**UBA domain-containing protein (CELE_F49C12.9), Caenorhabditis elegans**

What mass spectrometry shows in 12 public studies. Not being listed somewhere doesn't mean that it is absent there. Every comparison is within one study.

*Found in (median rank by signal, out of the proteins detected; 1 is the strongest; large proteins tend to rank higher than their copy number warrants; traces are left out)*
  embryo; no. 740 of 1900 (1 study)
  whole organism; no. 1600 of 4500 (3 studies, 1400 to 2300)
  whole body; no. 1900 of 5100 (3 studies, 1700 to 2300)
  whole animal; no. 2000 of 5200 (2 studies, 1800 to 2100)
  dauer larva; no. 1900 of 3100 (1 study)
  young adult; no. 3000 of 4900 (1 study)

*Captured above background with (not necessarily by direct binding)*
  Sip1 pull-down vs pre-immune serum control, at 37 °C [antiserum co-immunoprecipitations from lysate of mixed-stage Caenorhabditis elegans worms]: quantified only in Sip1 37 °C (n=3)
  Hsp16.2 pull-down vs pre-immune serum control, at 37 °C [antiserum co-immunoprecipitations from lysate of mixed-stage Caenorhabditis elegans worms]: quantified only in Hsp16.2 37 °C (n=3)